== srsf3a (Serine and arginine-rich-splicing factor 3a) in Danio rerio [Q801U3] ==

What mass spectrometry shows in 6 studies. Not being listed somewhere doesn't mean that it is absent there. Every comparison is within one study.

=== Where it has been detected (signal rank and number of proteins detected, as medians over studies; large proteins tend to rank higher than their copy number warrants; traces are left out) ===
• liver [no. 540 of 5200 (1 study)]
• larval trunk [no. 700 of 5700 (1 study)]
• testis [no. 600 of 1100 (1 study)]
• PAC2 cells [no. 1800 of 6400 (1 study)]
• ventricle [no. 2100 of 5000 (1 study)]
• sperm [no. 2400 of 4700 (1 study)]
• atrium [no. 3100 of 5300 (1 study)]